Protein content of whole human erythrocytes from donor blood (1 to 243 of 487)

Red blood cells from a blood bank donation, stored in CPD-SAGM preservative, were analysed without further processing. This is the starting material for making erythrocyte membrane vesicles, which are being developed as drug carriers. Mature red cells have no nucleus or organelles and are filled mostly with hemoglobin.

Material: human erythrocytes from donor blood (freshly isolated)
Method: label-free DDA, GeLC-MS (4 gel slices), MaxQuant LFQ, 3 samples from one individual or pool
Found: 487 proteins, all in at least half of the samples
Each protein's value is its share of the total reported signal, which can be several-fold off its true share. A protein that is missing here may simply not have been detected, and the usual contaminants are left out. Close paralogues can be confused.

HBB (Hemoglobin subunit beta): 41%; HBA1 (Hemoglobin subunit alpha): 22%; CA1 (Carbonic anhydrase 1): 3.4%; GYPA (Glycophorin-A): 3%; SPTA1 (Spectrin alpha chain, erythrocytic 1): 2.6%; HBD (Hemoglobin subunit delta): 2.5%; SLC4A1 (Band 3 anion transport protein): 2.2%; PRDX2 (Peroxiredoxin-2): 1.5%; SPTB (Spectrin beta chain, erythrocytic): 1.4%; CA2 (Carbonic anhydrase 2): 1.2%; CAT (Catalase): 1.2%; ANK1 (Ankyrin-1): 0.55%; SLC2A1 (Solute carrier family 2, facilitated glucose transporter member 1): 0.46%; PGK1 (Phosphoglycerate kinase 1): 0.45%; GAPDH (Glyceraldehyde-3-phosphate dehydrogenase): 0.45%; HSPA8 (Heat shock cognate 71 kDa protein): 0.37%; BLVRB (Flavin reductase (NADPH)): 0.37%; AK1 (Adenylate kinase isoenzyme 1): 0.33%; ACTB (Actin, cytoplasmic 1): 0.28%; PPIA (Peptidyl-prolyl cis-trans isomerase A): 0.26%.
PRDX6 (Peroxiredoxin-6): 0.24%; HBG2 (Hemoglobin subunit gamma-2): 0.23%; ST13/ST13P5/ST13P4 (Hsc70-interacting protein): 0.23%; PNP (Purine nucleoside phosphorylase): 0.23%; UBA52/RPS27A/UBB/… (Ubiquitin-ribosomal protein eL40 fusion protein): 0.22%; SELENBP1 (Methanethiol oxidase): 0.2%; EPB41 (Protein 4.1): 0.19%; STOM (Stomatin): 0.19%; VCP (Transitional endoplasmic reticulum ATPase): 0.18%; STIP1 (Stress-induced-phosphoprotein 1): 0.18%; GSTO1 (Glutathione S-transferase omega-1): 0.17%; RAD23A (UV excision repair protein RAD23 homolog A): 0.17%; GCLC (Glutamate--cysteine ligase catalytic subunit): 0.17%; RHCE/RHD (Blood group Rh(CE) polypeptide): 0.14%; BPGM (Bisphosphoglycerate mutase): 0.14%; SH3GLB2 (Endophilin-B2): 0.13%; HSPA1B/HSPA1A (Heat shock 70 kDa protein 1B): 0.13%; TPI1 (Triosephosphate isomerase): 0.13%; SNCA (Alpha-synuclein): 0.13%; CAST (Calpastatin): 0.13%.
SOD1 (Superoxide dismutase [Cu-Zn]): 0.13%; EPB42 (Protein 4.2): 0.12%; ALDH1A1 (Aldehyde dehydrogenase 1A1): 0.12%; ALAD (Delta-aminolevulinic acid dehydratase): 0.12%; APEH (Acylamino-acid-releasing enzyme): 0.11%; CFL1 (Cofilin-1): 0.11%; RHAG (Ammonium transporter Rh type A): 0.1%; PSME1 (Proteasome activator complex subunit 1): 0.1%; IGHG1 (Immunoglobulin heavy constant gamma 1): 0.1%; ENO1 (Alpha-enolase): 0.099%; PPP2R1A (Serine/threonine-protein phosphatase 2A 65 kDa regulatory subunit A alpha isoform): 0.095%; RAN (GTP-binding nuclear protein Ran): 0.092%; CAND1 (Cullin-associated NEDD8-dissociated protein 1): 0.085%; EVC2 (Limbin): 0.084%, found in 2 of 3; UBA1 (Ubiquitin-like modifier-activating enzyme 1): 0.078%; PRDX1 (Peroxiredoxin-1): 0.074%; CAPN1 (Calpain-1 catalytic subunit): 0.073%; USP5 (Ubiquitin carboxyl-terminal hydrolase 5): 0.073%; GSTP1 (Glutathione S-transferase P): 0.069%; ORM1 (Alpha-1-acid glycoprotein 1): 0.067%.
PAFAH1B2 (Platelet-activating factor acetylhydrolase IB subunit alpha2): 0.067%; USP14 (Ubiquitin carboxyl-terminal hydrolase 14): 0.067%; AQP1 (Aquaporin-1): 0.064%; MPST (3-mercaptopyruvate sulfurtransferase): 0.064%; TALDO1 (Transaldolase): 0.062%; LDHB (L-lactate dehydrogenase B chain): 0.061%; AHSG (Alpha-2-HS-glycoprotein): 0.061%; ALDOA (Fructose-bisphosphate aldolase A): 0.061%; SERPINA1 (Alpha-1-antitrypsin): 0.06%; NME1 (Nucleoside diphosphate kinase A): 0.059%; ATIC (Bifunctional purine biosynthesis protein ATIC): 0.057%; TPM3 (Tropomyosin alpha-3 chain): 0.056%; BLVRA (Biliverdin reductase A): 0.055%; YWHAZ (14-3-3 protein zeta/delta): 0.055%; PARK7 (Parkinson disease protein 7): 0.055%; GDI2 (Rab GDP dissociation inhibitor beta): 0.054%; GYPC (Glycophorin-C): 0.054%; OLA1 (Obg-like ATPase 1): 0.054%; IGHG3 (Immunoglobulin heavy constant gamma 3): 0.054%; HSP90AA1 (Heat shock protein HSP 90-alpha): 0.053%.
MPP1 (55 kDa erythrocyte membrane protein): 0.053%; HBG1 (Hemoglobin subunit gamma-1): 0.051%; DDI2 (Protein DDI1 homolog 2): 0.05%; PSMC3 (26S proteasome regulatory subunit 6A): 0.05%; APOA1 (Apolipoprotein A-I): 0.048%; CD47 (Leukocyte surface antigen CD47): 0.048%; UBE2L3 (Ubiquitin-conjugating enzyme E2 L3): 0.048%; UBAC1 (Ubiquitin-associated domain-containing protein 1): 0.047%; CCT2 (T-complex protein 1 subunit beta): 0.047%; NAPRT (Nicotinate phosphoribosyltransferase): 0.044%; PAFAH1B3 (Platelet-activating factor acetylhydrolase IB subunit alpha1): 0.043%; TGM2 (Protein-glutamine gamma-glutamyltransferase 2): 0.042%; S100A4 (Protein S100-A4): 0.042%; ADD1 (Alpha-adducin): 0.041%; LTF (Lactotransferrin): 0.041%; NIF3L1 (NIF3-like protein 1): 0.04%; MSN (Moesin): 0.039%; PSMF1 (Proteasome inhibitor PI31 subunit): 0.039%; TXN (Thioredoxin): 0.038%; YOD1 (Ubiquitin thioesterase OTU1): 0.037%.
LXN (Latexin): 0.037%; GMFB (Glia maturation factor beta): 0.037%, found in 2 of 3; TMOD1 (Tropomodulin-1): 0.036%; ESD (S-formylglutathione hydrolase): 0.035%; GLOD4 (Glyoxalase domain-containing protein 4): 0.035%; PEBP1 (Phosphatidylethanolamine-binding protein 1): 0.034%; GLRX3 (Glutaredoxin-3): 0.034%; PSMC4 (26S proteasome regulatory subunit 6B): 0.033%; CCT6A (T-complex protein 1 subunit zeta): 0.033%; PSMD5 (26S proteasome non-ATPase regulatory subunit 5): 0.033%; BID (BH3-interacting domain death agonist): 0.032%; ADD2 (Beta-adducin): 0.032%; TANGO2 (Transport and Golgi organization protein 2 homolog): 0.032%; HMBS (Porphobilinogen deaminase): 0.032%; HPRT1 (Hypoxanthine-guanine phosphoribosyltransferase): 0.031%; FGA (Fibrinogen alpha chain): 0.031%; CCT3 (T-complex protein 1 subunit gamma): 0.03%; S100A8 (Protein S100-A8): 0.029%; ADSL (Adenylosuccinate lyase): 0.029%; DST (Dystonin): 0.029%, found in 2 of 3.
FBXO7 (F-box only protein 7): 0.028%; PGD (6-phosphogluconate dehydrogenase, decarboxylating): 0.028%; PKLR (Pyruvate kinase PKLR): 0.028%; ACTA1/ACTC1/ACTG2/… (Actin, alpha skeletal muscle): 0.028%; CA3 (Carbonic anhydrase 3): 0.028%; UBE2O ((E3-independent) E2 ubiquitin-conjugating enzyme): 0.028%; HP/HPR (Haptoglobin): 0.027%; CALM3/CALM2/CALM1 (Calmodulin-3): 0.027%; SERPINB1 (Leukocyte elastase inhibitor): 0.027%; H4C1 (Histone H4): 0.026%; CCT5 (T-complex protein 1 subunit epsilon): 0.026%; PSMD4 (26S proteasome non-ATPase regulatory subunit 4): 0.026%; CAPNS1 (Calpain small subunit 1): 0.026%; CRKL (Crk-like protein): 0.025%; NAP1L4 (Nucleosome assembly protein 1-like 4): 0.025%; ALDH16A1 (Aldehyde dehydrogenase family 16 member A1): 0.025%; PSMC5 (26S proteasome regulatory subunit 8): 0.024%; RNH1 (Ribonuclease inhibitor): 0.023%; MTHFD1 (C-1-tetrahydrofolate synthase, cytoplasmic): 0.023%; MDH1 (Malate dehydrogenase, cytoplasmic): 0.023%.
DMTN (Dematin): 0.022%; CCS (Copper chaperone for superoxide dismutase): 0.022%; RAP1A (Ras-related protein Rap-1A): 0.022%, found in 2 of 3; CCT7 (T-complex protein 1 subunit eta): 0.022%; GOT1 (Aspartate aminotransferase, cytoplasmic): 0.021%; TAGLN2 (Transgelin-2): 0.021%; PSMA2 (Proteasome subunit alpha type-2): 0.021%; CBR1 (Carbonyl reductase [NADPH] 1): 0.021%; A2M (Alpha-2-macroglobulin): 0.021%; IGHG4 (Immunoglobulin heavy constant gamma 4): 0.021%; GFUS (GDP-L-fucose synthase): 0.021%; HSPA5 (Endoplasmic reticulum chaperone BiP): 0.02%; GPI (Glucose-6-phosphate isomerase): 0.02%; ACLY (ATP-citrate synthase): 0.02%; ANXA7 (Annexin A7): 0.02%; LDHA (L-lactate dehydrogenase A chain): 0.02%; PSMC6 (26S proteasome regulatory subunit 10B): 0.02%; SRI (Sorcin): 0.02%; RAB8A/RAB13 (Ras-related protein Rab-8A): 0.02%; TCP1 (T-complex protein 1 subunit alpha): 0.019%.
DPP3 (Dipeptidyl peptidase 3): 0.019%; CD2AP (CD2-associated protein): 0.019%; WARS1 (Tryptophan--tRNA ligase, cytoplasmic): 0.019%; PSMC1 (26S proteasome regulatory subunit 4): 0.019%; EIF4A1/EIF4A2 (Eukaryotic initiation factor 4A-I): 0.019%; USP15 (Ubiquitin carboxyl-terminal hydrolase 15): 0.019%; PITPNA (Phosphatidylinositol transfer protein alpha isoform): 0.018%; GLRX (Glutaredoxin-1): 0.018%; UROD (Uroporphyrinogen decarboxylase): 0.018%; NSFL1C (NSFL1 cofactor p47): 0.018%; CCT4 (T-complex protein 1 subunit delta): 0.018%; ACP1 (Low molecular weight phosphotyrosine protein phosphatase): 0.018%; AHSP (Alpha-hemoglobin-stabilizing protein): 0.018%, found in 2 of 3; PGM2 (Phosphopentomutase): 0.018%; PSMD11 (26S proteasome non-ATPase regulatory subunit 11): 0.018%; STX7 (Syntaxin-7): 0.018%; AKR7A2 (Aflatoxin B1 aldehyde reductase member 2): 0.017%; PSME2 (Proteasome activator complex subunit 2): 0.017%; HSPA4 (Heat shock 70 kDa protein 4): 0.017%; KPNB1 (Importin subunit beta-1): 0.017%.
GSS (Glutathione synthetase): 0.017%; SLC14A1 (Urea transporter 1): 0.016%; AHCY (Adenosylhomocysteinase): 0.016%; YWHAE (14-3-3 protein epsilon): 0.016%; ANK3/ANK2 (Ankyrin-3): 0.016%; GRHPR (Glyoxylate reductase/hydroxypyruvate reductase): 0.016%; CD44 (CD44 antigen): 0.015%; HSPB1 (Heat shock protein beta-1): 0.015%; PSMD9 (26S proteasome non-ATPase regulatory subunit 9): 0.015%; HDHD2 (Haloacid dehalogenase-like hydrolase domain-containing protein 2): 0.015%; PITHD1 (PITH domain-containing protein 1): 0.015%; CARHSP1 (Calcium-regulated heat-stable protein 1): 0.015%; CYB5R3 (NADH-cytochrome b5 reductase 3): 0.015%; HEBP1 (Heme-binding protein 1): 0.015%; CAPZA1 (F-actin-capping protein subunit alpha-1): 0.015%; DCTN2 (Dynactin subunit 2): 0.015%; ACAT2 (Acetyl-CoA acetyltransferase, cytosolic): 0.014%; RANBP1 (Ran-specific GTPase-activating protein): 0.014%; ACTN4/ACTN1 (Alpha-actinin-4): 0.014%; PGP (Glycerol-3-phosphate phosphatase): 0.014%.
PPA1 (Inorganic pyrophosphatase): 0.014%; HPX (Hemopexin): 0.014%; LTA4H (Leukotriene A-4 hydrolase): 0.014%; RUVBL1 (RuvB-like 1): 0.013%; GET3 (ATPase GET3): 0.013%, found in 2 of 3; PSMD2 (26S proteasome non-ATPase regulatory subunit 2): 0.013%; EIF5 (Eukaryotic translation initiation factor 5): 0.013%; GCLM (Glutamate--cysteine ligase regulatory subunit): 0.013%; PCMT1 (Protein-L-isoaspartate(D-aspartate) O-methyltransferase): 0.013%; ENO2 (Gamma-enolase): 0.013%; STAM (Signal transducing adapter molecule 1): 0.013%; IGKV2-30/IGKV2D-30 (Immunoglobulin kappa variable 2-30): 0.013%; CLTC (Clathrin heavy chain 1): 0.013%; HRG (Histidine-rich glycoprotein): 0.013%; LCP1 (Plastin-2): 0.013%; PDCD6IP (Programmed cell death 6-interacting protein): 0.013%; PFAS (Phosphoribosylformylglycinamidine synthase): 0.012%; S100A9 (Protein S100-A9): 0.012%; DNAJB2 (DnaJ homolog subfamily B member 2): 0.012%; DBNL (Drebrin-like protein): 0.012%.
LGALS3 (Galectin-3): 0.012%; GPR153 (Probable G-protein coupled receptor 153): 0.012%, found in 2 of 3; ALDOC (Fructose-bisphosphate aldolase C): 0.012%; CAMP (Cathelicidin antimicrobial peptide): 0.012%; CCT8 (T-complex protein 1 subunit theta): 0.012%; TBCEL (Tubulin-specific chaperone cofactor E-like protein): 0.011%; RILP (Rab-interacting lysosomal protein): 0.011%; FAH (Fumarylacetoacetase): 0.011%; IGLC2/IGLC3/IGLC6 (Immunoglobulin lambda constant 2): 0.011%; RNF123 (E3 ubiquitin-protein ligase RNF123): 0.011%; PSMB2 (Proteasome subunit beta type-2): 0.011%; ARL8B (ADP-ribosylation factor-like protein 8B): 0.011%; TXNL1 (Thioredoxin-like protein 1): 0.011%; TKT (Transketolase): 0.011%; PLIN3 (Perilipin-3): 0.01%; ARHGAP1 (Rho GTPase-activating protein 1): 0.01%; S100A6 (Protein S100-A6): 0.01%; PGAM1 (Phosphoglycerate mutase 1): 0.01%; PSMD13 (26S proteasome non-ATPase regulatory subunit 13): 0.01%; FGG (Fibrinogen gamma chain): 0.01%.
PSMD1 (26S proteasome non-ATPase regulatory subunit 1): 0.01%; IGHA1 (Immunoglobulin heavy constant alpha 1): 0.0099%; EIF5A/EIF5AL1 (Eukaryotic translation initiation factor 5A-1): 0.0097%.

Hemoglobin beta and alpha chains dominate, followed by carbonic anhydrase 1 and the main membrane proteins glycophorin A, spectrin and band 3, as expected for red cells. Albumin, transferrin and immunoglobulin come from residual plasma in the red cell concentrate.